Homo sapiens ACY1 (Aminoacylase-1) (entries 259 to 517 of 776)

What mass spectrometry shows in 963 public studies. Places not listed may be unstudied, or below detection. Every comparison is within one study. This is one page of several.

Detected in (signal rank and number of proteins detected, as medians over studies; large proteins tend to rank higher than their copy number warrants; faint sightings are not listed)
ACHN cells  no. 1600 of 3400 (1 study)
SW1990 cells  no. 2200 of 7000 (1 study)
SK-MEL-28 cells  no. 2800 of 11000 (1 study)
KCNR cells  no. 2500 of 8700 (1 study)
HBEC3-KT cells  no. 1800 of 4600 (1 study)
ReN-derived astrocytes  no. 1300 of 2300 (1 study)
podocytes  no. 1400 of 2400 (1 study)
LM3 cells  no. 2000 of 5300 (1 study)
prefrontal cortex  no. 2500 of 8500 (1 study)
bone marrow plasma cells  no. 1900 of 4900 (2 studies, 1600 to 2300)
ovarian clear cell carcinoma cells  no. 2200 of 6100 (1 study)
myocardium  no. 1500 of 2800 (1 study)
umbilical vein endothelial cells  no. 1900 of 4700 (2 studies, 1700 to 2100)
A-498 cells  no. 2000 of 5300 (2 studies, 1800 to 2300)
skin fibroblasts  no. 1900 of 4500 (4 studies, 420 to 2600)
Patu-T cells  no. 1500 of 2800 (1 study)
U1 cells (Homo sapiens with Human immunodeficiency virus 1)  no. 2200 of 6400 (1 study)
skeletal muscle myotubes  no. 1600 of 3400 (2 studies, 1100 to 2200)
mesenchymal stem cells  no. 2300 of 6900 (2 studies, 1600 to 3100)
NCI-H1975 cells  no. 2500 of 7900 (1 study)
MDA-MB-231 cells  no. 2100 of 5700 (23 studies, middle half 1700 to 2400)
interventricular septum  no. 2100 of 5400 (1 study)
KGN cells  no. 1800 of 4100 (3 studies, 310 to 2900)
iPSC-derived cardiac cells  no. 2300 of 6800 (1 study)
urinary bladder  no. 1600 of 3100 (2 studies, 750 to 2400)
PSN1 cells  no. 2700 of 8900 (1 study)
iPSC-derived cardiomyocytes  no. 1600 of 3200 (5 studies, 1600 to 3100)
U937 cells  no. 2100 of 5400 (6 studies, 1700 to 2400)
Huh7 cells (Homo sapiens with Severe acute respiratory syndrome coronavirus 2)  no. 2200 of 5900 (2 studies, 2100 to 2200)
PC-3 cells  no. 2300 of 6600 (8 studies, middle half 2000 to 2700)
DKFZ-BT40 cells  no. 2100 of 5600 (1 study)
LGG275 astrocytoma cells  no. 2100 of 5300 (1 study)
cerebral organoids  no. 2300 of 6500 (6 studies, 820 to 4700)
MCF-7 cells  no. 2300 of 6400 (18 studies, middle half 1800 to 2700)
Capan-2 cells  no. 1400 of 2400 (3 studies, 1200 to 1500)
osteoblasts  no. 2400 of 7100 (1 study)
cultured cancer cells  no. 2600 of 8300 (1 study)
HFFF-TERT fibroblasts (Homo sapiens with human cytomegalovirus)  no. 2200 of 5800 (1 study)
SK-BR-3 cells  no. 2200 of 5600 (3 studies, 1400 to 3300)
OVCAR-3 cells  no. 2700 of 8700 (2 studies, 1500 to 3900)
OCI-AML5 cells  no. 2200 of 5900 (1 study)
PEO1 cells  no. 2300 of 6300 (1 study)
myoblasts (Homo sapiens with Zika virus)  no. 1700 of 3300 (1 study)
pancreatic tumor  no. 2500 of 7600 (3 studies, 850 to 6100)
SCaBER cells  no. 2100 of 5400 (1 study)
bile duct  no. 2000 of 4600 (1 study)
RC-K8 cells  no. 2600 of 7800 (1 study)
PL45 cells  no. 1500 of 2500 (1 study)
air-liquid interface bronchial epithelial cultures (Homo sapiens with Rhinovirus C)  no. 1300 of 1900 (1 study)
iPSC-derived microglia  no. 2400 of 6700 (2 studies, 2000 to 2800)
foreskin fibroblasts  no. 2500 of 7200 (1 study)
keratinocytes  no. 1900 of 4100 (6 studies, 1500 to 2800)
A431 cells  no. 2300 of 6200 (2 studies, 2000 to 2600)
MDA-MB-415 cells  no. 1900 of 4000 (1 study)
iPS cells  no. 1900 of 4300 (3 studies, 1900 to 2200)
Caki-2 cells  no. 1700 of 3300 (1 study)
osteosarcoma cells  no. 2500 of 7100 (1 study)
RS4;11 cells  no. 2300 of 5800 (1 study)
U251 cells  no. 2400 of 6600 (2 studies, 1700 to 3100)
iPSC-derived myoblasts  no. 2300 of 5700 (1 study)
KURAMOCHI cells  no. 2100 of 5100 (1 study)
MDA-MB-435 cells  no. 1400 of 2000 (1 study)
adrenal medulla  no. 1500 of 2400 (1 study)
NALM-6 cells  no. 2700 of 8100 (1 study)
pancreatic neuroendocrine neoplasm  no. 2500 of 7000 (1 study)
leukemic stem/progenitor cells  no. 2700 of 7800 (1 study)
brainstem  no. 1900 of 4000 (1 study)
skin  no. 2100 of 4700 (5 studies, 1700 to 3100)
A549-hACE2 cells  no. 2500 of 6700 (1 study)
MNT-1 cells  no. 2300 of 5800 (2 studies, 1300 to 3400)
HL-60 cells  no. 2300 of 5800 (2 studies, 1800 to 2900)
thoracic aorta  no. 2500 of 6800 (1 study)
TT cells  no. 2800 of 8100 (1 study)
thrombus  no. 1500 of 2300 (1 study)
monocyte-derived macrophages  no. 2300 of 5700 (6 studies, 680 to 2900)
cardiac fibroblasts  no. 1900 of 3900 (1 study)
induced neurons  no. 2700 of 7600 (3 studies, 2000 to 5100)
Ewing sarcoma xenograft tumors (Homo sapiens with Mus musculus)  no. 2300 of 5600 (1 study)
OV81.2 cells  no. 2600 of 7200 (1 study)
143B cells  no. 2100 of 4500 (1 study)
BT-474 cells  no. 2400 of 5800 (4 studies, 1000 to 3700)
KBM-7 cells  no. 2700 of 7500 (1 study)
BT-20 cells  no. 2400 of 6000 (2 studies, 1500 to 3400)
Calu-3 cells  no. 2700 of 7400 (1 study)
low-grade serous ovarian cancer cells  no. 1800 of 3400 (1 study)
HaCaT cells (Homo sapiens with Human alphaherpesvirus 1)  no. 2500 of 6600 (1 study)
NCI-H660 cells  no. 3000 of 9500 (1 study)
NIH:OVCAR-3 cells  no. 2200 of 4900 (1 study)
ABC-1 cells  no. 1800 of 3300 (1 study)
mammary epithelial and breast cancer cell lines  no. 2100 of 4300 (1 study)
EOL-1 cells  no. 2400 of 5900 (1 study)
A549-hACE2 cells (Homo sapiens with Severe acute respiratory syndrome coronavirus 2)  no. 2600 of 6700 (1 study)
cerebral cortex  no. 2300 of 5500 (4 studies, 1900 to 2600)
SK-N-SH cells (Homo sapiens with Severe acute respiratory syndrome coronavirus 2)  no. 2200 of 4600 (1 study)
Caki-1 cells  no. 1700 of 2800 (2 studies, 1000 to 2300)
organotypic epidermis  no. 2600 of 6700 (1 study)
pancreatic stellate cells  no. 2100 of 4200 (1 study)
AMO-1 cells  no. 2300 of 5300 (1 study)
right ventricle myocardium  no. 1600 of 2600 (1 study)
A549-ACE2 cells (Homo sapiens with Severe acute respiratory syndrome coronavirus 2)  no. 2500 of 6300 (1 study)
SaOS-2 cells  no. 2700 of 7000 (1 study)
RPMI-8226 cells  no. 2500 of 6200 (2 studies, 2000 to 3000)
bone marrow mesenchymal stromal cells  no. 2400 of 5800 (1 study)
NCI-H2030 cells  no. 2400 of 5600 (2 studies, 1500 to 3300)
differentiated neural progenitor cells  no. 2500 of 5900 (1 study)
skull bone marrow  no. 2100 of 4300 (1 study)
RCC4 cells  no. 2600 of 6300 (1 study)
iPSC-derived cardiomyocyte differentiation culture  no. 2100 of 4400 (1 study)
KMS-34 cells  no. 2200 of 4700 (1 study)
lung tumor  no. 2100 of 4100 (2 studies, 1600 to 2500)
iris  no. 1700 of 2800 (1 study)
Hs 578T cells  no. 2400 of 5500 (1 study)
RPE1 cells  no. 2000 of 3800 (4 studies, 1000 to 2200)
valve interstitial cells  no. 2800 of 7600 (1 study)
frontal cortex  no. 2400 of 5500 (2 studies, 1800 to 3100)
exocrine pancreas parenchyma  no. 1600 of 2500 (1 study)
Hep3B2.1-7 cells  no. 2700 of 6600 (1 study)
CHLA-266 cells  no. 1700 of 2700 (1 study)
SH-SY5Y cells  no. 2900 of 7500 (11 studies, middle half 2600 to 3300)
epidermis of skin equivalent  no. 2000 of 3700 (1 study)
diffuse intrinsic pontine glioma cells  no. 1900 of 3300 (1 study)
DLD-1 cells  no. 2500 of 5600 (6 studies, 2100 to 3400)
cancer cell lines  no. 2800 of 6900 (2 studies, 1300 to 4200)
heart  no. 2200 of 4200 (3 studies, 1200 to 2800)
MelJuSo cells  no. 2400 of 5000 (2 studies, 1400 to 3400)
substantia nigra  no. 2400 of 5000 (2 studies, 1900 to 2800)
HFFF2 cells (Homo sapiens with Human betaherpesvirus 5)  no. 2800 of 6800 (1 study)
NCI-H1568 cells  no. 2800 of 7200 (1 study)
BLM cells  no. 3000 of 7700 (1 study)
CD34+ bone marrow cells  no. 2200 of 4100 (1 study)
sperm  no. 2400 of 5000 (3 studies, 1300 to 3700)
A2780 cells  no. 2900 of 7300 (3 studies, 2400 to 5300)
EBC-1 cells  no. 2400 of 5000 (2 studies, 1600 to 3200)
myospheres  no. 1700 of 2500 (1 study)
MM.1S cells  no. 2600 of 5900 (7 studies, 960 to 3600)
perirhinal cortex  no. 2400 of 4900 (1 study)
A549-ACE2 cells  no. 2700 of 6300 (1 study)
1BR3-hTERT cells  no. 2900 of 7400 (1 study)
Huh7 xenograft tumor (Homo sapiens with Mus musculus)  no. 2300 of 4400 (1 study)
MRC-5 cells  no. 2600 of 5900 (1 study)
SNU-C5 cells (Homo sapiens with Escherichia coli)  no. 3300 of 9100 (1 study)
SNU-C5 cells  no. 3100 of 8000 (1 study)
SK-N-BE(2) cells  no. 2800 of 6600 (2 studies, 1900 to 3700)
PLB-985 cells  no. 2700 of 5900 (1 study)
placenta barrier model  no. 2900 of 7000 (1 study)
H226 cells  no. 2000 of 3100 (1 study)
SKOV3-IP1 cells  no. 2800 of 6300 (1 study)
MRC-5 cells (Homo sapiens with Simian adenovirus Y25 with Severe acute respiratory syndrome coronavirus 2)  no. 2700 of 5900 (1 study)
aortic valve  no. 2200 of 3800 (1 study)
DKFZ-BT66 cells  no. 2700 of 5700 (1 study)
PL-21 cells  no. 2700 of 5700 (1 study)
bone marrow mesenchymal stem cells  no. 2600 of 5500 (2 studies, 2500 to 2800)
RPTEC/TERT1 cells  no. 2300 of 4000 (1 study)
fibroblasts  no. 2700 of 5700 (4 studies, 2200 to 3900)
HFF-1 cells  no. 2600 of 5400 (3 studies, 2300 to 3600)
urothelial tumor cells  no. 2200 of 3700 (1 study)
brainstem organoids  no. 2000 of 3000 (1 study)
gingival fibroblasts (Homo sapiens with Human alphaherpesvirus 1)  no. 2600 of 5200 (1 study)
iPSC-derived midbrain progenitor cells  no. 2900 of 6700 (1 study)
SK-OV-3 cells  no. 2400 of 4400 (4 studies, 1700 to 3300)
Mast97 cells  no. 3400 of 8700 (1 study)
head and neck squamous cell carcinoma tumor  no. 3500 of 9200 (1 study)
OMM2.3 cells  no. 2100 of 3300 (1 study)
HMy2.C1R cells  no. 3200 of 7700 (1 study)
fibroblasts (Homo sapiens with Murine respirovirus)  no. 3100 of 7300 (1 study)
NT2-D1 cells  no. 2500 of 4800 (1 study)
GAMG cells  no. 3100 of 7000 (2 studies, 2100 to 4000)
Jurkat cells  no. 3200 of 7500 (9 studies, middle half 2700 to 3400)
Tig120 fibroblasts  no. 2200 of 3500 (1 study)
pancreatic tumor epithelium  no. 2100 of 3200 (1 study)
stratum corneum  no. 2200 of 3500 (1 study)
nasal epithelium ALI culture  no. 2400 of 4300 (1 study)
SQ20B cells  no. 2100 of 3200 (1 study)
neuroblastoma cells  no. 2300 of 3800 (1 study)
stem cell-derived cardiomyocyte aggregates  no. 2300 of 4000 (1 study)
myotubes  no. 2600 of 4800 (1 study)
ML-2 cells  no. 2800 of 5800 (1 study)
293T cells  no. 3200 of 7600 (1 study)
coronary artery endothelial cells  no. 2600 of 4800 (2 studies)
iPSC-derived podocytes  no. 2200 of 3400 (1 study)
nasal epithelium ALI culture (Homo sapiens with Severe acute respiratory syndrome coronavirus 2)  no. 2500 of 4300 (1 study)
ES-2 cells  no. 2600 of 4800 (1 study)
OVCAR-8 cells  no. 3000 of 6300 (2 studies, 2900 to 3100)
A549 cells  no. 3200 of 7100 (20 studies, middle half 2600 to 3600)
AGS cells  no. 2800 of 5300 (3 studies, 2400 to 3000)
293T cells (Homo sapiens with Severe acute respiratory syndrome coronavirus 2)  no. 3300 of 7600 (1 study)
cerebellum  no. 2200 of 3300 (3 studies, 1700 to 2300)
BT-549 cells  no. 3200 of 7000 (3 studies, 2900 to 4700)
glioma stem cells  no. 3500 of 8500 (2 studies, 2700 to 4300)
stem cell-derived cerebral organoids  no. 2800 of 5600 (1 study)
DAOY cells  no. 3200 of 7000 (1 study)
patient-derived glioblastoma cells  no. 2500 of 4100 (1 study)
liver endothelial cells  no. 3500 of 8400 (1 study)
dermal microvascular endothelial cells  no. 3100 of 6700 (2 studies, 2700 to 3600)
MUTZ-3 cells  no. 2500 of 4200 (1 study)
fibroblasts (Homo sapiens with human cytomegalovirus)  no. 3100 of 6600 (1 study)
cervical squamous cell carcinoma cells  no. 3100 of 6300 (1 study)
NCI-H838 cells  no. 2200 of 3100 (1 study)
aortic endothelial cells  no. 3600 of 8600 (1 study)
HFFF-TERT fibroblasts  no. 3200 of 6900 (2 studies, 2800 to 3600)
HEK293T cells (Homo sapiens with Severe acute respiratory syndrome coronavirus 2)  no. 2800 of 5200 (1 study)
esophagus  no. 3000 of 5900 (2 studies, 2900 to 3100)
H4 neuroglioma cells  no. 2300 of 3500 (1 study)
HUVEC  no. 3600 of 8500 (3 studies, 2800 to 4300)
mesangial cells  no. 3200 of 6800 (1 study)
high-grade glioma  no. 2700 of 4600 (1 study)
JSQ-3 cells  no. 2200 of 3300 (1 study)
SCC13 cells  no. 2600 of 4400 (1 study)
cortical organoids  no. 2700 of 4800 (1 study)
monocyte-derived mature dendritic cells (Homo sapiens with Human alphaherpesvirus 1)  no. 2500 of 3900 (1 study)
HFFF-TERT fibroblasts (Homo sapiens with Vaccinia virus)  no. 3300 of 6900 (2 studies, 2900 to 3700)
midbrain organoids  no. 3100 of 6300 (1 study)
iPSC-derived astrocytes  no. 3300 of 6900 (3 studies, 2300 to 4100)
LUHMES cells  no. 2700 of 4700 (2 studies, 2500 to 2900)
dentate gyrus  no. 2800 of 4900 (1 study)
HCT116 cells  no. 3200 of 6500 (14 studies, middle half 2500 to 3700)
CA1 region of hippocampus  no. 2900 of 5300 (1 study)
honeycomb cyst airway  no. 2400 of 3500 (1 study)
trophectoderm-like cells  no. 3700 of 8600 (1 study)
HUVEC-CS cells  no. 3100 of 5900 (1 study)
SNU-423 cells  no. 3300 of 6600 (1 study)
HAP1 cells  no. 3400 of 7000 (8 studies, middle half 3100 to 3700)
QBI-293 cells  no. 3400 of 7000 (1 study)
cholangiocytes  no. 3500 of 7500 (1 study)
hippocampus  no. 2600 of 4200 (3 studies, 1800 to 2700)
KM12L4a cells  no. 3100 of 5600 (1 study)
HCCLM3 cells  no. 3100 of 5800 (1 study)
blood outgrowth endothelial cells  no. 3800 of 8300 (1 study)
endothelial colony forming cells  no. 3800 of 8300 (1 study)
peripheral blood mononuclear cells  no. 3300 of 6300 (3 studies, 2900 to 3600)
carotid atherosclerotic plaque  no. 2800 of 4400 (1 study)
SEM cells  no. 3700 of 8100 (1 study)
GP2d cells  no. 3300 of 6200 (1 study)
HPNE cells  no. 2900 of 4900 (1 study)
pluripotent stem cells  no. 3100 of 5600 (1 study)
HEK293T cells  no. 3500 of 7000 (21 studies, middle half 3000 to 4300)
entorhinal cortex  no. 2900 of 4800 (1 study)
Panc-1 cells  no. 3600 of 7200 (4 studies, 3300 to 4000)
A549 cells (Homo sapiens with Simian adenovirus Y25 with Severe acute respiratory syndrome coronavirus 2)  no. 3400 of 6400 (1 study)
CD4+ T cells  no. 3700 of 7700 (2 studies, 2200 to 5300)
JeKo-1 cells  no. 3200 of 5500 (1 study)
pelvis bone marrow  no. 3200 of 5500 (1 study)
lung endothelial cells  no. 3900 of 8500 (1 study)
HEK293 cells  no. 3600 of 7200 (21 studies, middle half 2800 to 4600)
exocrine pancreas  no. 3500 of 6700 (1 study)
cardiac endothelial cells  no. 3900 of 8400 (1 study)
monocyte-derived mature dendritic cells  no. 2700 of 3800 (1 study)
urothelial tumoroids  no. 2700 of 3800 (1 study)
K029A cells  no. 3400 of 6300 (1 study)
KM12 cells  no. 3500 of 6700 (1 study)
macrophages  no. 2700 of 3900 (1 study)
granulosa cells  no. 3100 of 5200 (2 studies, 2900 to 3300)
T cells  no. 3200 of 5400 (1 study)
brain endothelial cells  no. 4000 of 8500 (1 study)
right atrial appendage  no. 2700 of 3900 (1 study)
kidney endothelial cells  no. 4000 of 8500 (1 study)
A549 cells (Homo sapiens with Influenza B virus)  no. 3200 of 5300 (1 study)
cardiac organoids  no. 3600 of 6600 (1 study)
A549 cells (Homo sapiens with Influenza A virus)  no. 4100 of 8600 (3 studies, 2400 to 4300)